== Atp5po – ATP synthase peripheral stalk subunit OSCP, mitochondrial, Mus musculus (entries 1 to 280 of 561) ==

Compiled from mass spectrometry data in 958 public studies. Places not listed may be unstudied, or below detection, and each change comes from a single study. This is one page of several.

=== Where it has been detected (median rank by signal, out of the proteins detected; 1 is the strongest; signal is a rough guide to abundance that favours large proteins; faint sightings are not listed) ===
gastric epithelial cells  #22 of 4400 (1 study)
cardiomyocytes  #21 of 1600 (4 studies, 12 to 100)
muscle-tendon junction  #33 of 3400 (1 study)
right atrium  #44 of 5500 (2 studies, 19 to 70)
left ventricle  #42 of 4700 (6 studies, 31 to 92)
right ventricle  #46 of 4800 (4 studies, 26 to 60)
left atrium  #48 of 5300 (2 studies, 23 to 74)
Purkinje cells  #41 of 2600 (1 study)
heart  #50 of 3300 (36 studies, middle half 35 to 70)
liver-recruited macrophages  #60 of 4600 (1 study)
intestinal epithelial cells  #79 of 7300 (1 study)
heart infarct border zone  #53 of 2900 (1 study)
cultured hippocampal neurons  #67 of 4400 (1 study)
small intestine epithelium  #67 of 4200 (2 studies, 57 to 77)
primary neurons  #75 of 5000 (2 studies, 20 to 130)
hippocampal neurons  #100 of 7300 (2 studies, 96 to 110)
brain endothelial cells  #80 of 4300 (5 studies, 28 to 390)
Y1 cells  #72 of 3400 (1 study)
stomach  #110 of 7700 (3 studies, 91 to 250)
brainstem  #74 of 3300 (1 study)
heart left ventricle  #70 of 2500 (8 studies, middle half 52 to 97)
kidney tubules  #110 of 6100 (2 studies, 110 to 120)
glomeruli  #140 of 9700 (1 study)
skeletal muscle fibers  #57 of 1500 (3 studies, 33 to 160)
cancer-associated fibroblasts  #110 of 5500 (1 study)
quadriceps muscle  #86 of 3100 (3 studies, 80 to 220)
extensor digitorum longus muscle  #90 of 3400 (2 studies, 79 to 100)
corpus callosum  #110 of 5100 (2 studies, 100 to 120)
primary hepatocytes  #110 of 4900 (2 studies, 88 to 140)
hepatocytes  #99 of 3600 (6 studies, 34 to 360)
kidney  #120 of 4600 (27 studies, middle half 80 to 150)
mixed forebrain culture  #100 of 3300 (1 study)
circle of Willis  #110 of 4000 (1 study)
C2C12 myotubes  #110 of 3700 (4 studies, 50 to 220)
hepatoma cells  #170 of 8600 (1 study)
intestinal organoids  #120 of 4600 (3 studies, 85 to 210)
cardiac outflow tract  #140 of 6200 (1 study)
suprachiasmatic nucleus  #72 of 1500 (1 study)
CGR8 cells  #150 of 6000 (1 study)
neural retina  #150 of 6200 (2 studies, 140 to 160)
triceps brachii muscle  #85 of 2000 (1 study)
striatum  #130 of 4700 (11 studies, middle half 110 to 150)
tibialis anterior muscle  #84 of 1900 (4 studies, 38 to 120)
spinal cord  #110 of 3300 (6 studies, 59 to 180)
skeletal muscle  #100 of 2800 (17 studies, middle half 78 to 140)
hypothalamus  #120 of 3600 (10 studies, middle half 97 to 210)
thoracic aorta  #180 of 7900 (1 study)
hippocampal CA pyramidal cell layer  #120 of 3800 (1 study)
glomerulus  #130 of 4200 (5 studies, 42 to 150)
cerebellum  #120 of 3500 (12 studies, middle half 96 to 190)
soleus muscle  #110 of 2700 (9 studies, middle half 80 to 120)
cortical neurons  #150 of 4900 (9 studies, middle half 100 to 190)
Neuro-2a cells  #150 of 5200 (4 studies, 85 to 200)
muscle  #130 of 3500 (3 studies, 120 to 130)
proximal colon  #160 of 5900 (1 study)
alveolar macrophages  #140 of 4000 (1 study)
hematopoietic progenitor cells  #180 of 6600 (1 study)
gastrocnemius muscle  #100 of 2300 (8 studies, middle half 84 to 120)
GT1-7 cells  #140 of 3700 (1 study)
distal colon  #170 of 6000 (1 study)
large intestine  #190 of 7300 (1 study)
pancreatic islets  #170 of 5500 (7 studies, 25 to 390)
colon enterocytes  #89 of 1500 (1 study)
cerebral cortex  #150 of 4400 (16 studies, middle half 140 to 300)
olfactory bulb  #140 of 3600 (3 studies, 69 to 550)
hippocampus  #150 of 4000 (50 studies, middle half 100 to 270)
colon epithelium (Mus musculus with Citrobacter rodentium)  #190 of 6300 (1 study)
cortical cultures (Mus musculus with Human alphaherpesvirus 1)  #150 of 4100 (1 study)
pluripotent stem cells  #200 of 7000 (1 study)
colon absorptive progenitor cells  #100 of 1600 (1 study)
sperm  #160 of 4200 (3 studies, 120 to 230)
caudate putamen  #96 of 1500 (1 study)
kidney cortex  #100 of 1700 (2 studies, 100 to 110)
Hoxb8-derived macrophages  #180 of 5100 (2 studies, 140 to 220)
aortic root  #130 of 2400 (1 study)
splenic red pulp macrophages  #210 of 6400 (1 study)
gonadal white adipocytes  #230 of 7600 (1 study)
osteoclasts  #150 of 3400 (1 study)
ventral tegmental area  #150 of 3200 (1 study)
primary myoblasts  #190 of 5000 (2 studies, 170 to 200)
thalamus  #190 of 5200 (2 studies, 110 to 270)
hippocampal slice culture  #110 of 1800 (1 study)
gonadal adipose tissue  #210 of 6400 (1 study)
calvarial osteoblasts  #190 of 4800 (1 study)
ventral mesencephalon  #100 of 1500 (1 study)
medial forebrain bundle  #110 of 1500 (1 study)
dentate gyrus granule cell layer  #170 of 3700 (1 study)
submandibular gland  #170 of 3900 (1 study)
retina  #160 of 3000 (16 studies, middle half 110 to 280)
bone marrow-derived dendritic cells (Mus musculus with Murine coronavirus)  #140 of 2600 (1 study)
liver  #190 of 4400 (94 studies, middle half 110 to 270)
brain  #190 of 4400 (44 studies, middle half 100 to 340)
colon crypt stem cells  #120 of 1600 (1 study)
rectus femoris muscle  #150 of 2700 (1 study)
EpH4 cells  #120 of 1800 (1 study)
motor cortex  #130 of 2100 (1 study)
colon  #170 of 3400 (11 studies, middle half 140 to 200)
cortex  #170 of 3400 (4 studies, 98 to 480)
cecum  #190 of 4200 (1 study)
thymus  #260 of 7800 (3 studies, 240 to 290)
forebrain  #210 of 4700 (2 studies, 190 to 220)
reprogrammed hepatocytes  #190 of 3800 (1 study)
colon secretory progenitor cells  #100 of 1100 (1 study)
adipose tissue  #240 of 6500 (1 study)
colon epithelial cells  #210 of 4700 (5 studies, 33 to 500)
dorsal root ganglion  #270 of 7900 (3 studies, 270 to 530)
hippocampal graft (Homo sapiens with Mus musculus)  #270 of 7600 (1 study)
kidney (Mus musculus with Mouse kidney parvovirus)  #140 of 2100 (1 study)
MEF cells  #230 of 5100 (1 study)
cultured microglia  #270 of 7000 (1 study)
medial prefrontal cortex  #160 of 2400 (1 study)
blood myeloid cells  #250 of 6000 (1 study)
peritoneal macrophages  #270 of 6800 (1 study)
fetal liver HSPCs  #210 of 3800 (1 study)
Th17 cells  #230 of 4600 (2 studies, 190 to 270)
prefrontal cortex  #260 of 5600 (4 studies, 190 to 330)
dentate gyrus  #210 of 3800 (2 studies, 120 to 310)
marginal zone B cells  #250 of 4900 (1 study)
forepaw  #210 of 3500 (1 study)
pancreatic cancer cells  #300 of 7100 (1 study)
splenic marginal zone B cells  #250 of 4900 (1 study)
sublingual gland  #220 of 3900 (1 study)
intestine  #240 of 4500 (3 studies, 170 to 1400)
gastruloids  #260 of 5000 (1 study)
astrocytes  #310 of 6800 (2 studies, 260 to 360)
MIN6 cells  #280 of 5600 (2 studies, 59 to 500)
flexor digitorum brevis muscle  #150 of 1700 (1 study)
late 2-cell embryo  #280 of 5200 (2 studies, 270 to 280)
diaphragm  #300 of 6100 (1 study)
germinal vesicle oocytes  #240 of 3800 (2 studies, 220 to 260)
Hoxb8-derived neutrophils  #250 of 3900 (1 study)
late 1-cell embryo  #290 of 5200 (2 studies, 260 to 320)
small cell lung cancer cells  #300 of 5700 (1 study)
spleen B cells  #310 of 5900 (2 studies, 200 to 430)
spinal cord neural stem cells  #300 of 5400 (1 study)
lymph node fibroblastic reticular cells  #220 of 2800 (1 study)
lung fibroblasts  #350 of 7100 (1 study)
immortalized macrophages  #240 of 3400 (2 studies, 140 to 340)
embryo  #310 of 5400 (2 studies, 290 to 330)
BV-2 cells  #320 of 6000 (5 studies, 180 to 790)
kidney glomerulus  #390 of 8800 (1 study)
pancreatic epithelial cells  #310 of 5400 (1 study)
Hoxb8 progenitor cells  #290 of 4800 (1 study)
B cells  #330 of 6000 (3 studies, 230 to 1600)
pancreas  #270 of 4000 (4 studies, 120 to 500)
activated B cells  #380 of 7800 (2 studies, 320 to 440)
γδT17 cells  #340 of 6100 (1 study)
pancreatic cancer organoids  #310 of 5100 (1 study)
blood progenitor cells  #400 of 8300 (1 study)
subcutaneous white adipose tissue  #350 of 6100 (3 studies, 220 to 390)
kidney medullary cells  #290 of 4200 (1 study)
Hepa 1-6 cells  #390 of 7800 (1 study)
MII oocytes  #320 of 5200 (3 studies, 290 to 630)
neuroblastoma tumor  #410 of 8200 (2 studies, 300 to 510)
blastocyst  #290 of 4200 (5 studies, 160 to 310)
embryonic cerebral cortex  #350 of 6200 (2 studies, 220 to 480)
mIMCD-3 cells  #320 of 5100 (2 studies, 280 to 360)
3T3-L1 adipocytes  #240 of 3000 (1 study)
Pfa1 cells  #290 of 4100 (1 study)
ovary  #380 of 6900 (2 studies, 260 to 500)
spleen  #390 of 7000 (10 studies, middle half 280 to 490)
testis  #340 of 5200 (9 studies, middle half 270 to 570)
pulmonary artery smooth muscle cells  #220 of 2200 (1 study)
prostate  #270 of 3100 (2 studies, 240 to 300)
embryonic fibroblasts  #330 of 4800 (26 studies, middle half 230 to 540)
back skin  #290 of 3600 (1 study)
inhibitory forebrain neurons  #300 of 3800 (1 study)
spermatogonia  #370 of 5900 (2 studies, 300 to 450)
superior mesenteric artery  #240 of 2400 (1 study)
cortical neurons (Mus musculus with West Nile virus)  #350 of 4800 (1 study)
IMG microglial cells  #440 of 7700 (2 studies, 380 to 500)
J774A.1 cells  #280 of 3200 (2 studies, 150 to 420)
bone marrow-derived macrophages  #300 of 3500 (12 studies, middle half 260 to 400)
ileum (Mus musculus with Schistosoma mansoni)  #170 of 1100 (1 study)
iKras PDAC cells  #370 of 5100 (1 study)
fibroblasts  #410 of 6400 (2 studies, 340 to 480)
sciatic nerve  #410 of 6400 (5 studies, 300 to 680)
microglia  #390 of 5600 (10 studies, middle half 310 to 580)
CD4+ T cells  #410 of 6100 (9 studies, middle half 290 to 420)
RAW264.7 cells (Mus musculus with Streptococcus suis)  #280 of 2800 (1 study)
LM3 cells  #400 of 5800 (1 study)
pericytes  #370 of 5000 (1 study)
cone photoreceptors  #180 of 1100 (1 study)
activated splenocytes  #380 of 5000 (1 study)
head  #410 of 5800 (1 study)
preCFU-E bone marrow progenitors  #360 of 4400 (1 study)
alveolar type 2 cells  #330 of 3700 (1 study)
jejunum  #360 of 4500 (4 studies, 73 to 1200)
bone marrow inflammatory monocytes  #440 of 6700 (1 study)
forebrain excitatory neurons  #370 of 4700 (1 study)
lung  #390 of 5000 (19 studies, middle half 290 to 550)
CD8+ T cells  #440 of 6500 (15 studies, middle half 320 to 560)
small intestine  #430 of 6000 (2 studies, 420 to 440)
immortalized bone marrow-derived macrophages  #370 of 4400 (5 studies, 190 to 1500)
nucleus accumbens  #230 of 1700 (4 studies, 43 to 470)
colon (Mus musculus with Citrobacter rodentium)  #380 of 4700 (1 study)
cortico-hippocampal neurons  #340 of 3800 (1 study)
bone marrow  #290 of 2600 (5 studies, 200 to 380)
embryonic stem cells  #400 of 4900 (26 studies, middle half 330 to 500)
cortical cultures  #290 of 2700 (2 studies, 130 to 450)
Hoxb8-FL cells  #290 of 2600 (1 study)
aorta  #300 of 2800 (6 studies, 6 to 800)
leukemia stem cells  #440 of 6100 (2 studies, 350 to 540)
bone marrow-derived dendritic cells  #310 of 2900 (2 studies, 130 to 480)
colon tuft cells  #160 of 830 (1 study)
round spermatids  #450 of 6100 (2 studies, 360 to 530)
cortical projection neurons  #220 of 1400 (1 study)
rod photoreceptors  #190 of 1100 (1 study)
bone marrow pro/pre-B cells  #380 of 4200 (1 study)
BMA3.1A7 cells  #440 of 5500 (1 study)
metaphase II oocytes  #240 of 1600 (1 study)
heart endothelial cells  #170 of 820 (1 study)
brown adipose tissue  #400 of 4300 (11 studies, middle half 280 to 420)
Paneth cells (Mus musculus with Salmonella enterica)  #410 of 4600 (1 study)
bEnd.3 cells  #440 of 5300 (2 studies, 420 to 470)
Paneth cells  #410 of 4600 (1 study)
RAW264.7 cells  #420 of 4900 (5 studies, 310 to 650)
colonic mucus  #240 of 1500 (1 study)
frontal cortex  #400 of 4200 (3 studies, 64 to 500)
C2C12 cells  #520 of 7200 (1 study)
neural stem cells  #370 of 3600 (4 studies, 240 to 870)
preosteoclasts  #460 of 5600 (1 study)
ear dermis  #280 of 2000 (1 study)
cecal submucosal edema  #280 of 2100 (1 study)
renal proximal tubule cells  #280 of 2000 (1 study)
podocytes  #460 of 5500 (2 studies, 360 to 560)
KP-1 cells  #380 of 3600 (1 study)
cytotoxic T cells  #520 of 6600 (5 studies, 380 to 720)
back skin dermis  #280 of 1900 (1 study)
cortical thymic epithelial cells  #350 of 2900 (1 study)
mesangial cells  #380 of 3500 (1 study)
skin fibroblasts  #480 of 5400 (1 study)
CLU177 cells  #420 of 4100 (1 study)
NCU10K cells  #400 of 3600 (1 study)
peritoneal exudate cells  #460 of 4700 (1 study)
CT26 cells  #310 of 2100 (1 study)
cortical GFP-negative cells  #420 of 3900 (2 studies, 320 to 510)
ileum  #270 of 1600 (3 studies, 220 to 460)
reticulocytes  #300 of 2000 (1 study)
MPC3 cells  #340 of 2500 (1 study)
T cells  #480 of 5100 (4 studies, 230 to 740)
somites  #590 of 7500 (1 study)
activated T cells  #330 of 2300 (1 study)
Pfa1 embryonic fibroblasts  #300 of 1900 (1 study)
spinal cord macrophages  #640 of 8400 (1 study)
lung adenocarcinoma cells  #530 of 5500 (1 study)
AML12 cells  #460 of 4100 (3 studies, 310 to 520)
lens  #400 of 3100 (2 studies)
hematopoietic stem cells  #290 of 1500 (3 studies, 200 to 550)
preMegE bone marrow progenitors  #480 of 4200 (1 study)
spinal cord stem cell cultures  #520 of 4900 (1 study)
bone marrow-derived macrophages (Mus musculus with Mycobacterium avium)  #350 of 2100 (1 study)
Renca cells  #230 of 920 (1 study)
peritoneal mast cells  #520 of 4700 (1 study)
abscess interface (Mus musculus with Staphylococcus aureus)  #360 of 2200 (1 study)
periodontal ligament  #170 of 500 (1 study)
anterior presomitic mesoderm  #670 of 7500 (1 study)
epididymal white adipose tissue  #530 of 4600 (4 studies, 240 to 770)
tenocytes  #620 of 6200 (1 study)
Ba/F3 cells  #560 of 4900 (3 studies, 390 to 1300)
NIH-3T3 cells  #540 of 4600 (8 studies, middle half 470 to 620)
8-cell embryo  #350 of 1900 (4 studies, 210 to 480)
lymph node T cells  #660 of 7000 (1 study)
monocytic MDSCs  #340 of 1900 (1 study)
neocortex  #570 of 5100 (1 study)
spermatocytes  #670 of 7000 (1 study)
bone marrow monocytes  #520 of 4100 (1 study)
4-cell embryo  #340 of 1700 (4 studies, 220 to 490)
glomerular endothelial cells  #520 of 4000 (1 study)
trachea  #290 of 1300 (1 study)
granulosa cells  #470 of 3200 (1 study)
J774A.1 cells (Mus musculus with Mycobacterium smegmatis)  #160 of 390 (1 study)
muscle stem cells  #640 of 5900 (2 studies, 170 to 1100)
tendon  #450 of 3000 (2 studies, 100 to 810)
gonadal white adipose tissue  #270 of 1000 (1 study)
cardiac endothelial cells  #390 of 2100 (1 study)
skin  #430 of 2600 (4 studies, 330 to 690)
intestinal crypts  #520 of 3800 (2 studies, 58 to 970)
aortic arch  #350 of 1700 (3 studies, 210 to 580)
MutuDC cells  #680 of 6400 (1 study)